== Ska2, SKA complex subunit 2, Mus musculus ==

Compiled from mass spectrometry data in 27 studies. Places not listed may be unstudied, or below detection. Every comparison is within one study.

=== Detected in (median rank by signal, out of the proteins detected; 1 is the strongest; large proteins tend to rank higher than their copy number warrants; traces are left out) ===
* morula [#2200 of 3300 (1 study)]
* embryonic stem cells [#3300 of 5600 (9 studies, middle half 2400 to 3700)]
* ML-1 cells [#4000 of 7000 (1 study)]
* E0771 cells [#3800 of 6000 (1 study)]
* posterior presomitic mesoderm [#4400 of 7800 (1 study)]
* pluripotent stem cells [#4200 of 7000 (1 study)]
* B16-F10 cells [#4500 of 7400 (1 study)]
* anterior presomitic mesoderm [#4600 of 7800 (1 study)]
* somites [#4700 of 7800 (1 study)]
* NIH-3T3 cells [#4500 of 6800 (1 study)]
* embryonic fibroblasts [#4600 of 7100 (2 studies, 4200 to 5100)]
* B cells [#5000 of 7500 (1 study)]
* hepatoma cells [#5400 of 8600 (1 study)]

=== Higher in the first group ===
* anti-IgM + anti-CD40 + IL-4 (40 h) vs naive — B cells purified from lymph nodes of adult C57BL/6 mice — quantified only in IgM + CD40 + IL-4 (n=3)
* late G1 (high phospho-Rb) vs G0/early G1 (low phospho-Rb) — activated OT-1 CD8 T cells expanded in culture from mouse lymph nodes, fixed and sorted by cell cycle phase — 1.6x (n=3)
* G2 and M phase vs late G1 phase — activated OT-1 CD8 T cells expanded in culture from mouse lymph nodes, fixed and sorted by cell cycle phase — 1.9x (n=3)
* postnatal day 15 vs day 10 — oocytes isolated from mouse ovaries — 2x (n=6)
* Psmb7 knockout vs ROSA control knockout, both stimulated with LPS — RAW264.7-Dox-Cas9 mouse macrophage cells with Cas9 induced by doxycycline — 2.1x (n=3)

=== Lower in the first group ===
* TLR9 ligand added vs none, in wild-type B cells stimulated with anti-IgM and anti-CD40 — splenic CD23+ B cells from mice, purified and stimulated in vitro — 1.5x (n=4)
* TLR9 ligand added vs none, in Rock1 knockout B cells stimulated with anti-IgM and anti-CD40 — splenic CD23+ B cells from mice, purified and stimulated in vitro — 1.5x (n=4)
* 24 h starvation vs untreated — cultured Kras-driven mouse cancer cells (PMXS vector control line) — 1.4x (n=3)
* FOXK1 overexpression vs empty vector, both activated with CD3/CD28 for 48 h — primary CD4+ T cells from mice transduced with a Foxk1 vector vs primary CD4+ T cells from mice transduced with an empty vector — 2.3x (n=4)
* CD3/CD28 activation for 48 h vs non-stimulated, empty vector — primary CD4+ T cells from mice transduced with an empty vector — 1.7x (n=4)
* Elp3 knockout vs control, both with 50 nM rapamycin — mouse EPP2 pancreatic cancer cells with doxycycline-induced Cas9 — 1.7x (n=5)
* 50 nM rapamycin (40 h) vs DMSO in Elp3 knockout cells — mouse EPP2 pancreatic cancer cells with doxycycline-induced Cas9 — 1.7x (n=5)
* LPS vs untreated, in ROSA control knockout cells — RAW264.7-Dox-Cas9 mouse macrophage cells with Cas9 induced by doxycycline — 3.2x (n=3)
* early diplotene vs late pachytene spermatocytes — sorted male germ cells from mouse testis — 1.6x (n=3)